## Glycine N-methyltransferase (5576784), Aedes aegypti

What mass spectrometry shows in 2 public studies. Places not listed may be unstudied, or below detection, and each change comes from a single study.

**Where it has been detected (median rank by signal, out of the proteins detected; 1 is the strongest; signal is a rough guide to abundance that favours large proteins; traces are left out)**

larva; #460 of 860 (1 study)
testis (Aedes aegypti with Wolbachia pipientis); #760 of 2400 (1 study)

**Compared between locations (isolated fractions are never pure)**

early embryo vs testis — Aedes aegypti — quantified only in testis (n=3)